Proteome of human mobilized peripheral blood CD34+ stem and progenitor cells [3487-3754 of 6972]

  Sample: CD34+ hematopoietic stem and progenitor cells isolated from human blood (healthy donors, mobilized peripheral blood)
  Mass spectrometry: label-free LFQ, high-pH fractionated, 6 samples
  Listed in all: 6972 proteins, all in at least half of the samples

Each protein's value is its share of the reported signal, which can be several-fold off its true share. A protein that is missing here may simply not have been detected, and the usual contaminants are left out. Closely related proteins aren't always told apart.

gene,accession,name,abundance (ppm)
RIN3,Q8TB24,Ras and Rab interactor 3,28
PCID2,Q5JVF3,PCI domain-containing protein 2,28
VPS39,Q96JC1,Vam6/Vps39-like protein,28
PATL1,Q86TB9,Protein PAT1 homolog 1,28
RRAGA,Q7L523,Ras-related GTP-binding protein A,28
RALGAPB,Q86X10,Ral GTPase-activating protein subunit beta,28
TIMM8B,Q9Y5J9,Mitochondrial import inner membrane translocase subunit Tim8 B,28
CLEC16A,Q2KHT3,Protein CLEC16A,28
STX17,P56962,Syntaxin-17,28
PIK3C3,Q8NEB9,Phosphatidylinositol 3-kinase catalytic subunit type 3,28
TUBB6,Q9BUF5,Tubulin beta-6 chain,28
KIF15,Q9NS87,Kinesin-like protein KIF15,28
LAIR1,Q6GTX8,Leukocyte-associated immunoglobulin-like receptor 1,28
SOAT1,P35610,Sterol O-acyltransferase 1,28
NME3,Q13232,Nucleoside diphosphate kinase 3,28
NDUFAB1,O14561,"Acyl carrier protein, mitochondrial",28
ARIH2,O95376,E3 ubiquitin-protein ligase ARIH2,28
NQO2,P16083,Ribosyldihydronicotinamide dehydrogenase [quinone],28
NDUFB11,Q9NX14,"NADH dehydrogenase [ubiquinone] 1 beta subcomplex subunit 11, mitochondrial",28
PPP1R12C,Q9BZL4,Protein phosphatase 1 regulatory subunit 12C,28
FHIP2A,Q5W0V3,FHF complex subunit HOOK interacting protein 2A,28
HDAC5,Q9UQL6,Histone deacetylase 5,28
NACC1,Q96RE7,Nucleus accumbens-associated protein 1,28
NDUFB6,O95139,NADH dehydrogenase [ubiquinone] 1 beta subcomplex subunit 6,28
GSTM3,P21266,Glutathione S-transferase Mu 3,28
LSS,P48449,Lanosterol synthase,28
RBM12B,Q8IXT5,RNA-binding protein 12B,28
RPUSD2,Q8IZ73,Pseudouridylate synthase RPUSD2,28
CEP41,Q9BYV8,Centrosomal protein of 41 kDa,28
SEPSECS,Q9HD40,O-phosphoseryl-tRNA(Sec) selenium transferase,28
UBE4B,O95155,Ubiquitin conjugation factor E4 B,28
COA4,Q9NYJ1,"Cytochrome c oxidase assembly factor 4 homolog, mitochondrial",28
MRPS11,P82912,Small ribosomal subunit protein uS11m,28
GFM2,Q969S9,"Ribosome-releasing factor 2, mitochondrial",28
OXSM,Q9NWU1,"3-oxoacyl-[acyl-carrier-protein] synthase, mitochondrial",28
COMMD8,Q9NX08,COMM domain-containing protein 8,27
YTHDF1,Q9BYJ9,YTH domain-containing family protein 1,27
VPS52,Q8N1B4,Vacuolar protein sorting-associated protein 52 homolog,27
YJU2,Q9BW85,Splicing factor YJU2,27
UNC119B,A6NIH7,Protein unc-119 homolog B,27
GTF2E2,P29084,Transcription initiation factor IIE subunit beta,27
TNS1,Q9HBL0,Tensin-1,27
PLEKHF2,Q9H8W4,Pleckstrin homology domain-containing family F member 2,27
ARMC8,Q8IUR7,Armadillo repeat-containing protein 8,27
TAOK1,Q7L7X3,Serine/threonine-protein kinase TAO1,27
MYEF2,Q9P2K5,Myelin expression factor 2,27
RRP7A,Q9Y3A4,Ribosomal RNA-processing protein 7 homolog A,27
MRRF,Q96E11,"Ribosome-recycling factor, mitochondrial",27
MSTO1,Q9BUK6,Protein misato homolog 1,27
ABCB7,O75027,"Iron-sulfur clusters transporter ABCB7, mitochondrial",27
PSAT1,Q9Y617,Phosphoserine aminotransferase,27
NUDT16,Q96DE0,U8 snoRNA-decapping enzyme,27
DDX31,Q9H8H2,ATP-dependent DNA helicase DDX31,27
NDUFS5,O43920,NADH dehydrogenase [ubiquinone] iron-sulfur protein 5,27
KDSR,Q06136,3-ketodihydrosphingosine reductase,27
MRPS17,Q9Y2R5,Small ribosomal subunit protein uS17m,27
RANBP9,Q96S59,Ran-binding protein 9,27
VPS13D,Q5THJ4,Intermembrane lipid transfer protein VPS13D,27
MARK3,P27448,MAP/microtubule affinity-regulating kinase 3,27
NDE1,Q9NXR1,Nuclear distribution protein nudE homolog 1,27
TBC1D2B,Q9UPU7,TBC1 domain family member 2B,27
BAP1,Q92560,Ubiquitin carboxyl-terminal hydrolase BAP1,27
HOPX,Q9BPY8,Homeodomain-only protein,27
CEP135,Q66GS9,Centrosomal protein of 135 kDa,27
EIF2B5,Q13144,Translation initiation factor eIF2B subunit epsilon,27
PRR12,Q9ULL5,Proline-rich protein 12,27
NEPRO,Q6NW34,Nucleolus and neural progenitor protein,27
INTS4,Q96HW7,Integrator complex subunit 4,27
CD9,P21926,CD9 antigen,27
POLR1F,Q3B726,DNA-directed RNA polymerase I subunit RPA43,27
PARVG,Q9HBI0,Gamma-parvin,27
AAMP,Q13685,Angio-associated migratory cell protein,27
TLK1,Q9UKI8,Serine/threonine-protein kinase tousled-like 1,27
CISD3,P0C7P0,"CDGSH iron-sulfur domain-containing protein 3, mitochondrial",27
GOPC,Q9HD26,Golgi-associated PDZ and coiled-coil motif-containing protein,27
NRAS,P01111,GTPase NRas,27
GTF3C2,Q8WUA4,General transcription factor 3C polypeptide 2,27
MMAA,Q8IVH4,"Methylmalonic aciduria type A protein, mitochondrial",27
DIS3L,Q8TF46,DIS3-like exonuclease 1,27
RCL1,Q9Y2P8,RNA 3'-terminal phosphate cyclase-like protein,27
TSC2,P49815,Tuberin,27
CLUH,O75153,Clustered mitochondria protein homolog,27
CAVIN2,O95810,Caveolae-associated protein 2,27
MNAT1,P51948,CDK-activating kinase assembly factor MAT1,27
CABIN1,Q9Y6J0,Calcineurin-binding protein cabin-1,27
SLC2A3/SLC2A14,P11169,"Solute carrier family 2, facilitated glucose transporter member 3",27
PMF1,Q6P1K2,Polyamine-modulated factor 1,27
MRPL32,Q9BYC8,Large ribosomal subunit protein bL32m,27
GTF3A,Q92664,Transcription factor IIIA,27
UBXN6,Q9BZV1,UBX domain-containing protein 6,27
XRCC4,Q13426,DNA repair protein XRCC4,26
COMMD3,Q9UBI1,COMM domain-containing protein 3,26
ZGPAT,Q8N5A5,Zinc finger CCCH-type with G patch domain-containing protein,26
CCNT1,O60563,Cyclin-T1,26
TMCO1,Q9UM00,Calcium load-activated calcium channel,26
GMFB,P60983,Glia maturation factor beta,26
MYO1E,Q12965,Unconventional myosin-Ie,26
OSBPL1A,Q9BXW6,Oxysterol-binding protein-related protein 1,26
IDUA,P35475,Alpha-L-iduronidase,26
RFX1,P22670,MHC class II regulatory factor RFX1,26
PTPN18,Q99952,Tyrosine-protein phosphatase non-receptor type 18,26
RAP2B,P61225,Ras-related protein Rap-2b,26
DMAC2L,Q99766,"ATP synthase subunit s, mitochondrial",26
SYNE2,Q8WXH0,Nesprin-2,26
CHP1,Q99653,Calcineurin B homologous protein 1,26
CASP4,P49662,Caspase-4,26
CHMP7,Q8WUX9,Charged multivesicular body protein 7,26
DCP1A,Q9NPI6,mRNA-decapping enzyme 1A,26
ARHGAP27,Q6ZUM4,Rho GTPase-activating protein 27,26
PPAN,Q9NQ55,Suppressor of SWI4 1 homolog,26
ABHD11,Q8NFV4,sn-1-specific diacylglycerol lipase ABHD11,26
GNAQ,P50148,Guanine nucleotide-binding protein G(q) subunit alpha,26
GNAI3,P08754,Guanine nucleotide-binding protein G(i) subunit alpha-3,26
PYCR3,Q53H96,Pyrroline-5-carboxylate reductase 3,26
PRIM1,P49642,DNA primase small subunit,26
POLR1D,Q9Y2S0,DNA-directed RNA polymerases I and III subunit RPAC2,26
NOB1,Q9ULX3,RNA-binding protein NOB1,26
RAB4B,P61018,Ras-related protein Rab-4B,26
ANKMY2,Q8IV38,Ankyrin repeat and MYND domain-containing protein 2,26
COG7,P83436,Conserved oligomeric Golgi complex subunit 7,26
MRPL22,Q9NWU5,Large ribosomal subunit protein uL22m,26
OTUD6B,Q8N6M0,Deubiquitinase OTUD6B,26
EGLN1,Q9GZT9,Egl nine homolog 1,26
INTS14,Q96SY0,Integrator complex subunit 14,26
IFIT3,O14879,Interferon-induced protein with tetratricopeptide repeats 3,26
UBQLN1,Q9UMX0,Ubiquilin-1,26
LRSAM1,Q6UWE0,E3 ubiquitin-protein ligase LRSAM1,26
CIAO2B,Q9Y3D0,Cytosolic iron-sulfur assembly component 2B,26
MGST1,P10620,Microsomal glutathione S-transferase 1,26
TMEM263,Q8WUH6,Transmembrane protein 263,26
SEC61A1,P61619,Protein transport protein Sec61 subunit alpha isoform 1,26
YBX3,P16989,Y-box-binding protein 3,26
NTMT1,Q9BV86,N-terminal Xaa-Pro-Lys N-methyltransferase 1,26
RSRC2,Q7L4I2,Arginine/serine-rich coiled-coil protein 2,26
CSNK1A1,P48729,Casein kinase I isoform alpha,26
VRK3,Q8IV63,Serine/threonine-protein kinase VRK3,26
MRPL53,Q96EL3,Large ribosomal subunit protein mL53,26
MRPL20,Q9BYC9,Large ribosomal subunit protein bL20m,26
PMS1,P54277,PMS1 protein homolog 1,26
MMTAG2,Q9BU76,Multiple myeloma tumor-associated protein 2,26
POLR2D,O15514,DNA-directed RNA polymerase II subunit RPB4,26
PRKCQ,Q04759,Protein kinase C theta type,26
GSK3B,P49841,Glycogen synthase kinase-3 beta,26
RTN4IP1,Q8WWV3,"NAD(P)H oxidoreductase RTN4IP1, mitochondrial",26
TP53I3,Q53FA7,Quinone oxidoreductase PIG3,26
MED24,O75448,Mediator of RNA polymerase II transcription subunit 24,26
EXOC6,Q8TAG9,Exocyst complex component 6,26
ABCD3,P28288,ATP-binding cassette sub-family D member 3,26
WDR74,Q6RFH5,WD repeat-containing protein 74,26
RIPOR2,Q9Y4F9,Rho family-interacting cell polarization regulator 2,25
ARF6,P62330,ADP-ribosylation factor 6,25
GIMAP4,Q9NUV9,GTPase IMAP family member 4,25
TUBB1,Q9H4B7,Tubulin beta-1 chain,25
TAB2,Q9NYJ8,TGF-beta-activated kinase 1 and MAP3K7-binding protein 2,25
RPS6KB1,P23443,Ribosomal protein S6 kinase beta-1,25
ATP5MK,Q96IX5,"ATP synthase F(0) complex subunit k, mitochondrial",25
PAK1IP1,Q9NWT1,p21-activated protein kinase-interacting protein 1,25
MTCL1,Q9Y4B5,Microtubule cross-linking factor 1,25
CCDC25,Q86WR0,Coiled-coil domain-containing protein 25,25
TRAPPC9,Q96Q05,Trafficking protein particle complex subunit 9,25
STAU2,Q9NUL3,Double-stranded RNA-binding protein Staufen homolog 2,25
NSA2,O95478,Ribosome biogenesis protein NSA2 homolog,25
ARHGAP35,Q9NRY4,Rho GTPase-activating protein 35,25
SPN,P16150,Leukosialin,25
STXBP1,P61764,Syntaxin-binding protein 1,25
IREB2,P48200,Iron-responsive element-binding protein 2,25
ASRGL1,Q7L266,Isoaspartyl peptidase/L-asparaginase,25
NVL,O15381,Nuclear valosin-containing protein-like,25
PDK3,Q15120,"[Pyruvate dehydrogenase (acetyl-transferring)] kinase isozyme 3, mitochondrial",25
SATB1,Q01826,DNA-binding protein SATB1,25
MADD,Q8WXG6,MAP kinase-activating death domain protein,25
FCHO1,O14526,F-BAR domain only protein 1,25
GCLM,P48507,Glutamate--cysteine ligase regulatory subunit,25
SNX17,Q15036,Sorting nexin-17,25
ARMC1,Q9NVT9,Armadillo repeat-containing protein 1,25
UBR1,Q8IWV7,E3 ubiquitin-protein ligase UBR1,25
LSM14B,Q9BX40,Protein LSM14 homolog B,25
GNB4,Q9HAV0,Guanine nucleotide-binding protein subunit beta-4,25
CBR4,Q8N4T8,3-oxoacyl-[acyl-carrier-protein] reductase,25
GLTP,Q9NZD2,Glycolipid transfer protein,25
TRAPPC11,Q7Z392,Trafficking protein particle complex subunit 11,25
LYSMD2,Q8IV50,LysM and putative peptidoglycan-binding domain-containing protein 2,25
FLAD1,Q8NFF5,FAD synthase,25
ZNF644,Q9H582,Zinc finger protein 644,25
AHDC1,Q5TGY3,Transcription factor Gibbin,25
NABP2,Q9BQ15,SOSS complex subunit B1,25
MDM1,Q8TC05,Nuclear protein MDM1,25
KCMF1,Q9P0J7,E3 ubiquitin-protein ligase KCMF1,25
SNRNP35,Q16560,U11/U12 small nuclear ribonucleoprotein 35 kDa protein,25
SMG8,Q8ND04,Nonsense-mediated mRNA decay factor SMG8,25
DNMT3A,Q9Y6K1,DNA (cytosine-5)-methyltransferase 3A,25
RIPK2,O43353,Receptor-interacting serine/threonine-protein kinase 2,25
S100P,P25815,Protein S100-P,25
TDRD7,Q8NHU6,Tudor domain-containing protein 7,25
GABARAP,O95166,Gamma-aminobutyric acid receptor-associated protein,25
SLMAP,Q14BN4,Sarcolemmal membrane-associated protein,25
COG1,Q8WTW3,Conserved oligomeric Golgi complex subunit 1,25
CDK9,P50750,Cyclin-dependent kinase 9,25
RPS6KA5,O75582,Ribosomal protein S6 kinase alpha-5,25
ASL,P04424,Argininosuccinate lyase,25
MAGT1,Q9H0U3,Dolichyl-diphosphooligosaccharide--protein glycosyltransferase subunit MAGT1,25
IFT74,Q96LB3,Intraflagellar transport protein 74 homolog,25
GALNT7,Q86SF2,N-acetylgalactosaminyltransferase 7,25
CEP131,Q9UPN4,Centrosomal protein of 131 kDa,25
NLE1,Q9NVX2,Notchless protein homolog 1,25
DOCK1,Q14185,Dedicator of cytokinesis protein 1,25
XPO4,Q9C0E2,Exportin-4,25
HNMT,P50135,Histamine N-methyltransferase,25
MRPS2,Q9Y399,Small ribosomal subunit protein uS2m,25
ARHGAP18,Q8N392,Rho GTPase-activating protein 18,25
ZNF428,Q96B54,Zinc finger protein 428,25
DDX56,Q9NY93,Probable ATP-dependent RNA helicase DDX56,25
RNF126,Q9BV68,E3 ubiquitin-protein ligase RNF126,25
CRTC2,Q53ET0,CREB-regulated transcription coactivator 2,24
MTFR1L,Q9H019,Mitochondrial fission regulator 1-like,24
H3-3A/H3-5,P84243,Histone H3.3,24
C2orf49,Q9BVC5,Ashwin,24
MSRB2,Q9Y3D2,"Methionine-R-sulfoxide reductase B2, mitochondrial",24
RNASEL,Q05823,2-5A-dependent ribonuclease,24
PLD3,Q8IV08,5'-3' exonuclease PLD3,24
ERLEC1,Q96DZ1,Endoplasmic reticulum lectin 1,24
MPRIP,Q6WCQ1,Myosin phosphatase Rho-interacting protein,24
FGG,P02679,Fibrinogen gamma chain,24
ACTR5,Q9H9F9,Actin-related protein 5,24
NFX1,Q12986,Transcriptional repressor NF-X1,24
TUT4,Q5TAX3,Terminal uridylyltransferase 4,24
RAP1GAP2,Q684P5,Rap1 GTPase-activating protein 2,24
RBM45,Q8IUH3,RNA-binding protein 45,24
UBE2L6,O14933,Ubiquitin/ISG15-conjugating enzyme E2 L6,24
RIOX1,Q9H6W3,Ribosomal oxygenase 1,24
ZNF592,Q92610,Zinc finger protein 592,24
NMNAT3,Q96T66,Nicotinamide/nicotinic acid mononucleotide adenylyltransferase 3,24
NADSYN1,Q6IA69,Glutamine-dependent NAD(+) synthetase,24
TIGAR,Q9NQ88,"Fructose-2,6-bisphosphatase TIGAR",24
AAAS,Q9NRG9,Aladin,24
MAN2C1,Q9NTJ4,Alpha-mannosidase 2C1,24
PDRG1,Q9NUG6,p53 and DNA damage-regulated protein 1,24
ALCAM,Q13740,CD166 antigen,24
ALOX5,P09917,Polyunsaturated fatty acid 5-lipoxygenase,24
MTX1,Q13505,Metaxin-1,24
LGALS8,O00214,Galectin-8,24
BRPF1,P55201,Peregrin,24
TONSL,Q96HA7,Tonsoku-like protein,24
NARS2,Q96I59,Asparaginyl-tRNA synthetase,24
RABGEF1,Q9UJ41,Rab5 GDP/GTP exchange factor,24
CLP1,Q92989,Polyribonucleotide 5'-hydroxyl-kinase Clp1,24
R3HDM1,Q15032,R3H domain-containing protein 1,24
MRPL45,Q9BRJ2,Large ribosomal subunit protein mL45,24
MED29,Q9NX70,Mediator of RNA polymerase II transcription subunit 29,24
TRAF2,Q12933,TNF receptor-associated factor 2,24
ARB2A,Q8WUF8,Cotranscriptional regulator ARB2A,24
PHYKPL,Q8IUZ5,5-phosphohydroxy-L-lysine phospho-lyase,24
EHBP1,Q8NDI1,EH domain-binding protein 1,24
ERBIN,Q96RT1,Erbin,24
IPO8,O15397,Importin-8,24
MRPS18A,Q9NVS2,Large ribosomal subunit protein mL66,24
SMYD5,Q6GMV2,Protein-lysine N-trimethyltransferase SMYD5,24
H1-1,Q02539,Histone H1.1,24
KDM6B,O15054,Lysine-specific demethylase 6B,24
SPOUT1,Q5T280,28S rRNA (uridine-N(3))-methyltransferase,24
GLA,P06280,Alpha-galactosidase A,24
SSH3,Q8TE77,Protein phosphatase Slingshot homolog 3,24
STRIP1,Q5VSL9,Striatin-interacting protein 1,24
ABHD12,Q8N2K0,Lysophosphatidylserine lipase ABHD12,24
DOK2,O60496,Docking protein 2,24
MRPL21,Q7Z2W9,Large ribosomal subunit protein bL21m,24
CREG1,O75629,Protein CREG1,24
ARFGEF2,Q9Y6D5,Brefeldin A-inhibited guanine nucleotide-exchange protein 2,24